## PBANKA_0107300 – T-complex protein 1 subunit zeta, putative in Plasmodium berghei

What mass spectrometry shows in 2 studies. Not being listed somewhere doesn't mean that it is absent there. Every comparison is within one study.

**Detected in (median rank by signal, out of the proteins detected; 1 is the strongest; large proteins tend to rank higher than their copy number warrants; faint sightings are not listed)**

• zygotes	no. 130 of 1200 (1 study)
• salivary gland (Anopheles gambiae with Plasmodium berghei)	no. 2000 of 3000 (1 study)

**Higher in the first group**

• Plasmodium berghei infection vs uninfected [salivary glands of adult female Anopheles gambiae mosquitoes]: quantified only in P. berghei infected (n=3)